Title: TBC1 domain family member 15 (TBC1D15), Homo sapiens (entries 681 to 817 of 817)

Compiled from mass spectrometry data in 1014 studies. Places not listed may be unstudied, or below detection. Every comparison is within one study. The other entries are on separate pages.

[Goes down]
• cortical organoids (IDMA medium) vs undifferentiated iPSCs — 10-week cortical organoids differentiated from human induced pluripotent stem cells vs human induced pluripotent stem cells (UCLiOO017-A-1 line) — 2.1x (n=3)
• cortical organoids (BrainPhys medium) vs undifferentiated iPSCs — 10-week cortical organoids differentiated from human induced pluripotent stem cells vs human induced pluripotent stem cells (UCLiOO017-A-1 line) — 2.5x (n=3)
• embryoid bodies vs iPSCs — embryoid bodies differentiated from human hi12 iPSCs vs human hi12 induced pluripotent stem cells — 1.4x (n=3)
• embryoid body differentiation vs undifferentiated stem cells — embryoid bodies differentiated from human HS980 embryonic stem cells vs human HS980 embryonic stem cells — 1.3x (n=3)
• cerebral amyloid angiopathy vs non-demented controls (Braak 0-3) — frontal cortex tissue homogenates from human donors — 1.7x (n=5)
• MRPS27 knockout vs wild type — human HEK293 cells — 1.5x (n=4)
• hypoxia (1% O2, 1 week) vs normoxia (21% O2) — human HEK293 wild-type cells — 1.7x (n=3)
• HK83 Δtle5 Δglh vs wild-type HK83, both with A. actinomycetemcomitans JP2 — immortalized human gingival keratinocyte HGEK-16 cells — 2.9x (n=6)
• induced hepatocytes vs iPSCs, both control — induced hepatocytes differentiated from human iPSCs in culture vs human induced pluripotent stem cells — 3.4x (n=5)
• Ngn2-induced neurons (18 days) vs hiPSCs — human hiPSC-derived Ngn2-induced neurons vs human hiPSCs — 1.8x (n=2)
• day 4 vs day 0 of neuronal differentiation — H9 human embryonic stem cells differentiating into induced neurons by NGN2 induction — 1.3x (n=2)
• day 6 vs day 0 of neuronal differentiation — H9 human embryonic stem cells differentiating into induced neurons by NGN2 induction — 1.5x (n=2)
• day 8 vs day 0 of neuronal differentiation — H9 human embryonic stem cells differentiating into induced neurons by NGN2 induction — 1.6x (n=2)
• day 10 vs day 0 of neuronal differentiation — H9 human embryonic stem cells differentiating into induced neurons by NGN2 induction — 1.6x (n=2)
• day 12 vs day 0 of neuronal differentiation — H9 human embryonic stem cells differentiating into induced neurons by NGN2 induction — 1.7x (n=2)
• 9 days of differentiation vs undifferentiated iPSCs — human iPSC-derived NGN2-induced glial-free excitatory neurons (igNeurons) differentiated from iPSCs — 2.6x (n=3)
• day 40 neurons vs undifferentiated iPSCs — human iPSC-derived NGN2-induced glial-free excitatory neurons (igNeurons) differentiated from iPSCs — 2.3x (n=3)
• iPSC-derived endothelial cells (day 21) vs undifferentiated iPSCs — human iPSC-derived endothelial cells vs human induced pluripotent stem cells — 2x (n=3)
• day 7 of neuronal differentiation vs undifferentiated iPSCs — human KOLF2.1J iPSCs differentiated into neurons in culture — 2x (n=5)
• day 10 of neuronal differentiation vs undifferentiated iPSCs — human KOLF2.1J iPSCs differentiated into neurons in culture — 2.2x (n=5)
• day 14 of neuronal differentiation vs undifferentiated iPSCs — human KOLF2.1J iPSCs differentiated into neurons in culture — 2.7x (n=5)
• day 21 of neuronal differentiation vs undifferentiated iPSCs — human KOLF2.1J iPSCs differentiated into neurons in culture — 2.8x (n=5)
• day 28 of neuronal differentiation vs undifferentiated iPSCs — human KOLF2.1J iPSCs differentiated into neurons in culture — 3.2x (n=5)
• day 5 vs day 0 of doxycycline-induced NGN3 differentiation — human NGN3-inducible iPSC-derived neurons (NGN3m line) differentiated in culture — 1.5x (n=3)
• day 5 vs day 3 of doxycycline-induced NGN3 differentiation — human NGN3-inducible iPSC-derived neurons (NGN3m line) differentiated in culture — 1.7x (n=3)
• day 4 of differentiation vs day 0 iPSCs — human Ff-I01 iPSCs differentiated into hepatocyte-like cells in 2D culture — 2.4x (n=2)
• day 7 of differentiation vs day 0 iPSCs — human Ff-I01 iPSCs differentiated into hepatocyte-like cells in 2D culture — 3.9x (n=3)
• day 9 of differentiation vs day 0 iPSCs — human Ff-I01 iPSCs differentiated into hepatocyte-like cells in 2D culture — 3x (n=3)
• day 11 of differentiation vs day 0 iPSCs — human Ff-I01 iPSCs differentiated into hepatocyte-like cells in 2D culture — 3.5x (n=3); this study has 3 more such comparisons
• MALAT1 knockdown vs negative control — human LM3 hepatocellular carcinoma cells — 1.7x (n=3)
• day 15 of differentiation vs day 0, wild type — human LUHMES cells differentiated towards neurons in culture — 2.6x (n=3)
• hypoxia (1% O2) vs normoxia — mitochondria isolated from human MCF-7 cells — 4.1x
• 100 nM crenolanib vs DMSO control — extracellular vesicles secreted by human MOLM-14 acute myeloid leukemia cells — 2x (n=3)
• 10 nM crenolanib plus 50 nM HPI-1 vs DMSO control — extracellular vesicles secreted by human MOLM-14 acute myeloid leukemia cells — 1.9x (n=3)
• acinar cell carcinoma vs normal — formalin-fixed paraffin-embedded pancreas tissue from people — 1.5x (n=9)
• 500 nM brequinar (7 days) vs DMSO — human PaTu-8902 pancreatic cancer cells — 1.8x (n=3)
• 5 uM brequinar (7 days) vs DMSO — human PaTu-8902 pancreatic cancer cells — 1.7x (n=3)
• doxycycline-induced EWSR1-FLI1 knockdown vs untreated — human RD-ES Ewing sarcoma cells with doxycycline-inducible EWSR1-FLI1 shRNA — 1.8x (n=3)
• differentiated vs undifferentiated, wild type — human SH-SY5Y neuroblastoma cells — 1.5x (n=3)
• 500 nM decitabine vs untreated — human SKOV3-IP1 ovarian cancer cells — 2.1x (n=3)
• FB23-2 (8 µM, 24 h) vs DMSO — patient-derived SU-DIPGXIII diffuse midline glioma cells — 1.6x (n=3)
• chronic vs acute stimulation at day 8 — in vitro stimulated primary human T cells — 1.8x (n=3)
• PMA-differentiated M0 macrophages vs undifferentiated THP-1 monocytes — PMA-differentiated human THP-1 macrophages vs human THP-1 cells — 1.5x (n=3)

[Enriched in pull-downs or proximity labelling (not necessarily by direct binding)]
• mycBirA*-Rab25 vs mycBirA* alone — streptavidin pull-downs from human A2780 ovarian cancer cells expressing mycBirA* — 3.9x (n=4)
• biotin labeling vs no biotin, both after bafilomycin A1 pretreatment — streptavidin pull-downs from human cells expressing miniTurbo-OPTN-GFP — 6.7x (n=4)
• Ub-ADPr probe pull-down vs Ub75 control probe, without H2O2 — streptavidin pull-downs of biotinylated ubiquitin probes from human cell lysate — 2.8x (n=3)
• TOM20-miniTurbo BioID vs CPT1A-miniTurbo BioID control — streptavidin pull-downs of biotinylated proteins from human HCT116 cells expressing endogenous miniTurbo fusions — 2x (n=2)
• wild-type Sec61b pull-down vs control pull-down — Sec61b pull-downs from human HEK293 cells — 36x (n=2)
• wild-type Sec61b pull-down with ER stress-inducing drug vs control pull-down — Sec61b pull-downs from human HEK293 cells — 46x (n=2)
• wild-type HA-N-MYC pull-down vs control pull-down — anti-HA pull-downs from human HEK293 cells — 2.7x (n=2)
• P44L HA-N-MYC pull-down vs control pull-down — anti-HA pull-downs from human HEK293 cells — 2.9x (n=2)
• BioID2-RPA3 pull-down vs parental cells without bait, untreated — streptavidin pull-downs of biotinylated proteins from human HEK293 Flp-In T-REx cells — quantified only in RPA3 untreated (n=3)
• HA-miniTurboID-DPP9 S730A pull-down vs cells without bait, both with thapsigargin — streptavidin pull-downs of biotinylated proteins from human HEK293 DPP9 knockout Flp-In T-REx cells — 6.5x (n=2)
• BirA*-LSD1 pull-down vs BirA*-NLS — streptavidin pull-downs from human HEK293T cells transiently expressing BirA* fusion proteins — 2.4x (n=3)
• HDAC1-BirA* pull-down vs BirA*-NLS — streptavidin pull-downs from human HEK293T cells transiently expressing BirA* fusion proteins — 2.8x (n=3)
• BirA*-CoREST1 pull-down vs BirA*-NLS — streptavidin pull-downs from human HEK293T cells transiently expressing BirA* fusion proteins — 2.4x (n=3)
• APEX2-SEC13 vs APEX2 alone, in parental cells — human 293T cells expressing APEX2 alone or APEX2-tagged ER exit site components — quantified only in PAR SEC13 (n=4)
• APEX2-SEC12 vs APEX2 alone, in TECPR2 mutant cells — human 293T cells expressing APEX2 alone or APEX2-tagged ER exit site components — 2.9x (n=4)
• APEX2-SEC16A vs APEX2 alone, in TECPR2 mutant cells — human 293T cells expressing APEX2 alone or APEX2-tagged ER exit site components — 3.3x (n=4)
• APEX2-SEC23A vs APEX2 alone, in TECPR2 mutant cells — human 293T cells expressing APEX2 alone or APEX2-tagged ER exit site components — 2.5x (n=4); this study has 2 more such comparisons
• ARL6IP1 homodimer (V1-ARL6IP1/V2-ARL6IP1) pull-down vs Venus control — GFP-Trap pull-downs from human HEK293T cells transiently expressing split-Venus constructs — 2.6x (n=3)
• ARL6IP1-FAM134B heterodimer (V1-ARL6IP1/V2-FAM134B) pull-down vs Venus control — GFP-Trap pull-downs from human HEK293T cells transiently expressing split-Venus constructs — 2.6x (n=3)
• FAM134C homodimer pull-down vs Venus fragments alone — anti-GFP pull-downs from human HEK293T cells transiently expressing split-Venus fragments — quantified only in FAM134C homodimer (n=3)
• FAM134B BiCAP pull-down vs control vector pull-down, both with Torin 1 — anti-GFP BiCAP pull-downs from human HEK293T cells co-expressing V1 and V2 constructs — 2.7x (n=3)
• PSMA4-BirA* pull-down vs BirA* alone — streptavidin pull-downs from human HEK293T (Flp-In T-REx 293) cells with tetracycline-induced expression of the biotin ligase BirA*, grown with biotin — 2.6x (n=4)
• PSMC2-BirA* pull-down vs BirA* alone — streptavidin pull-downs from human HEK293T (Flp-In T-REx 293) cells with tetracycline-induced expression of the biotin ligase BirA*, grown with biotin — 4.5x (n=4)
• BioID2-LRRK2 pull-down vs BioID2 tag alone — BioID2 streptavidin pull-downs from human HEK293T cells — 5.9x (n=9)
• BBS4-GFP pull-down vs GFP alone — anti-GFP pull-downs from human HEK293T cells transfected with GFP constructs — quantified only in BBS4 bait (n=4)
• BirA*-OPTN pull-down vs BirA* alone — streptavidin pull-downs from human hTERT RPE-1 cells after biotin labelling — 6.5x (n=3)
• OPTN-BirA* pull-down vs BirA* alone — streptavidin pull-downs from human hTERT RPE-1 cells after biotin labelling — 2.7x (n=2)
• OPTN E50K-BirA* pull-down vs BirA* alone — streptavidin pull-downs from human hTERT RPE-1 cells after biotin labelling — 4.7x (n=2)
• mEGFP-SEC22B pull-down vs mEGFP alone pull-down — GFP-Trap pull-downs from lentivirally transduced human HUVECs — quantified only in SEC22B-GFP (n=3)
• Kv1.3-TurboID fusion pull-down vs non-TurboID control pull-down — streptavidin pull-downs of biotinylated proteins from human Jurkat T cells — quantified only in Kv1.3-TurboID (n=3)
• UltraID-MALT1 wild type vs UltraID-P2A-MALT1 control — streptavidin pull-downs of biotin-labelled proteins from MALT1-knockout Jurkat cells reconstituted with UltraID constructs — quantified only in UltraID-MALT1 wt (n=3)
• Flag-UBL3 pull-down vs Flag-UBL3 C113/114A mutant pull-down — anti-FLAG pull-downs from human MDA-MB-231 cells — quantified only in Flag-UBL3 (n=3)
• APEX2-CCNF biotinylation with biotin-phenol vs without biotin-phenol — streptavidin pull-downs from human SH-SY5Y cells stably expressing myc-APEX2-CCNF — quantified only in with biotin-phenol (n=3)
• GFP-FAM134B pull-down vs GFP alone — anti-GFP pull-downs from human U2OS cells — 3x (n=3)
• APEX2-ULK1-K46I vs APEX2 alone, both tethered to mitochondria — APEX2 proximity-labelling streptavidin pull-downs from human U2OS Flp-In T-REx cells expressing mitochondria-anchored FRB-FIS1 — 3x (n=3)
• MX2-TurboID fusion vs TurboID released from MX2 (T2A control), both infected with HSV-1 — streptavidin pull-downs of biotinylated proteins from human U87-MG cells expressing doxycycline-induced MX2 constructs with TurboID — quantified only in MX2 HSV-1 (n=4)

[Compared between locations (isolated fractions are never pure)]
• late vs early endosomes, infected without amphotericin B — Homo sapiens A549 cells — 1.8x higher (n=3)
• blood outgrowth endothelial cells vs umbilical vein endothelial cells, both untreated — Homo sapiens — 1.7x lower (n=3)
• density fraction 7 (mitochondria-enriched EVs) vs fraction 4 (endo-lysosomal-enriched EVs) — extracellular vesicles isolated by density gradient from postmortem brain tissue of individuals with Alzheimer's disease — 1.5x higher (n=8)
• nucleus vs cytosol, resting cells — Homo sapiens CD4+ T cells — 2.9x lower (n=3)
• nucleus vs cytoplasm in mock-infected cells — Homo sapiens cultured cells — 11x lower (n=4)
• fibroblasts vs embryonic stem cells — Homo sapiens — 1.7x lower (n=3)
• foreskin fibroblasts vs HS980 embryonic stem cells — Homo sapiens — 1.4x lower (n=3)
• nuclear vs cytoplasmic fraction, mock-infected — Homo sapiens foreskin fibroblasts — 4.1x lower (n=3)
• nuclear fraction vs cytoplasmic fraction — Homo sapiens HEK293F cells — 3.5x lower (n=4)
• microsomes vs cell lysate — human HEK293T cells expressing cleavable epitope-tagged REEP5 — 1.4x lower (n=3)
• microsomes vs cell lysate — human HEK293T cells expressing cleavable epitope-tagged SEC61b — 1.3x lower (n=3)
• hepatic stellate cells vs hepatocytes — Homo sapiens — 2.7x lower (n=3)
• HepG2 cells vs PH5CH hepatocytes — Homo sapiens — 1.9x lower (n=3)
• HUVECs vs iPSCs — Homo sapiens — 1.9x lower (n=3)
• KURAMOCHI vs OVSAHO cells — Homo sapiens — 2x lower (n=6)
• KURAMOCHI vs CAOV3 cells — Homo sapiens — 3.5x lower (n=6)
• nucleus vs whole cell input — human neural stem cells — 2.4x lower (n=4)
• nucleus vs cytosol — human neural stem cells — 2.7x lower (n=4)
• hSYN1::dTomato+ neurons vs SOX2::EGFP+ progenitors at day 40 — Homo sapiens — 1.7x lower (n=3)
• hSYN1::dTomato+ neurons vs SOX2::EGFP+ progenitors at day 60 — Homo sapiens — 1.6x lower (n=3)
• hSYN1::dTomato+ neurons vs SOX2::EGFP+ progenitors at day 90 — Homo sapiens — 1.4x lower (n=3)
• hSYN1::dTomato+ neurons vs SOX2::EGFP+ progenitors at day 120 — Homo sapiens — 1.4x lower (n=3)
• RKO cells vs iPSCs — Homo sapiens — 1.5x higher (n=3)

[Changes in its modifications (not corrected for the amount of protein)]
• K399 acetylation (Q8TC07): HDAC3 knockout with catalytically inactive HDAC3 vs wild type — human HAP1 cells — 1.4x lower (n=3)
• S201 phosphorylation (Q8TC07): cisplatin for 24 h vs untreated, V5-CT45 cells — human OVCAR5 ovarian cancer cells — quantified only in CT45 untreated (n=4)
• S203 phosphorylation (Q8TC07): Salmonella infection for 2 h vs 30 min — human HCT116 cells — 1.5x higher (n=3)
• S675 phosphorylation (Q8TC07): CRP-XL (10 µg/ml, 5 min) vs resting — washed blood platelets from healthy adult volunteers — 1.8x lower (n=5)
• S675 phosphorylation (Q8TC07): MRTX1257 (24 h) vs DMSO — human NCI-H358 lung cancer cells — 1.4x higher (n=4)
• S675 phosphorylation (Q8TC07): tamoxifen-resistant (TAMR) vs parental, both serum-starved and unstimulated — human MCF7 breast cancer cells — 6.8x lower (n=3)
• S675 phosphorylation (Q8TC07): brigatinib (2.5 µM, 24 h) vs untreated — human OVCAR-8 ovarian cancer cells — 1.5x higher (n=3)
• S675 phosphorylation (Q8TC07): USP7 inhibitor (2 h) vs untreated — human retinal pigment epithelial cells — 1.4x higher (n=3)
• S675 phosphorylation (Q8TC07): USP7 inhibitor (4 h) vs untreated — human retinal pigment epithelial cells — 1.4x higher (n=2)
• S675 phosphorylation (Q8TC07): kinase-dead DYRK1A(K188R)-SFB vs wild-type DYRK1A-SFB overexpression — human RPE-1 retinal pigment epithelial cells — 1.5x lower (n=4)
• S675 phosphorylation (Q8TC07): differentiated adipocytes (solvent) vs preadipocytes — differentiated human SGBS adipocytes at day 12 vs human SGBS preadipocytes — 2.3x higher (n=4)
• S675 phosphorylation (Q8TC07): LB-100 (4 µM, 12 h) vs untreated — human SW-480 colorectal adenocarcinoma cells — 1.6x higher (n=4)
• S70 phosphorylation (Q8TC07): RICTOR shRNA vs scrambled shRNA, both not irradiated — human ACHN kidney cancer cells with RICTOR shRNA vs human ACHN kidney cancer cells with scrambled shRNA — 2x lower (n=4)
• S70 phosphorylation (Q8TC07): CRP-XL (10 µg/ml, 5 min) vs resting — washed blood platelets from healthy adult volunteers — 2.4x higher (n=5)
• S70 phosphorylation (Q8TC07): prostaglandin E2 vs untreated — human primary CD8+ T cells — 1.9x higher (n=5)
• S70 phosphorylation (Q8TC07): 10% serum (10 min) vs untreated — human DLD-1 cells — 5.4x higher (n=4)
• S70 phosphorylation (Q8TC07): 10% serum (10 min) vs untreated — human HaCaT cells — 5.5x higher (n=4)
• S70 phosphorylation (Q8TC07): advanced heart failure vs non-failing control — left ventricle myocardium of adult humans — 2.3x lower (n=8)
• S70 phosphorylation (Q8TC07): activation for 6 h vs unstimulated — human Jurkat T cells — 2.1x lower (n=3)
• S70 phosphorylation (Q8TC07): 10% serum (10 min) vs untreated — human ML-1 cells — 1.6x higher (n=4)
• S70 phosphorylation (Q8TC07): z-VAD-FMK added to carfilzomib vs carfilzomib alone — human MM.1S multiple myeloma cells — 2.9x higher (n=3)
• S70 phosphorylation (Q8TC07): cisplatin for 24 h vs untreated, V5 control cells — human OVCAR5 ovarian cancer cells — 2.5x lower (n=4)
• S70 phosphorylation (Q8TC07): cisplatin for 24 h vs untreated, V5-CT45 cells — human OVCAR5 ovarian cancer cells — 4.7x lower (n=4)
• S70 phosphorylation (Q8TC07): okadaic acid vs untreated — human retinal pigment epithelial cells — 1.6x higher (n=3)
• S70 phosphorylation (Q8TC07): 2 µM rosiglitazone vs solvent control — differentiated human SGBS adipocytes at day 12 — 6.4x higher (n=4)
• S70 phosphorylation (Q8TC07): differentiated adipocytes (solvent) vs preadipocytes — differentiated human SGBS adipocytes at day 12 vs human SGBS preadipocytes — 7.8x lower (n=4)
• S70 phosphorylation (Q8TC07): SCF (8 min) vs untreated — human skin-derived mast cells cultured from skin — quantified only in SCF 8 min (n=3)
• S70 phosphorylation (Q8TC07): SCF (30 min) vs untreated — human skin-derived mast cells cultured from skin — quantified only in SCF 30 min (n=3)
• S70 phosphorylation (Q8TC07): SCF (8 min) vs untreated — human skin-derived mast cells cultured from foreskin tissue — quantified only in SCF 8 min (n=3)
• S70 phosphorylation (Q8TC07): SCF (30 min) vs untreated — human skin-derived mast cells cultured from foreskin tissue — quantified only in SCF 30 min (n=3)
• S70 phosphorylation (Q8TC07): soluble Siglec-9 glycopolypeptide vs vehicle, both with LPS for 5 min — CMAS knockout THP-1 macrophages stimulated with LPS — 1.6x lower (n=3)
• S70 phosphorylation (Q8TC07): lipid-tethered Siglec-9 glycopolypeptide vs vehicle, both with LPS for 5 min — CMAS knockout THP-1 macrophages stimulated with LPS — 1.4x lower (n=3)
• S71 phosphorylation (Q8TC07): 2 µM rosiglitazone vs solvent control — differentiated human SGBS adipocytes at day 12 — 5.3x higher (n=4)
• S71 phosphorylation (Q8TC07): differentiated adipocytes (solvent) vs preadipocytes — differentiated human SGBS adipocytes at day 12 vs human SGBS preadipocytes — 8.5x lower (n=4)
• T677 phosphorylation (Q8TC07): brigatinib (2.5 µM, 24 h) vs untreated — human OVCAR-8 ovarian cancer cells — 1.9x higher (n=3)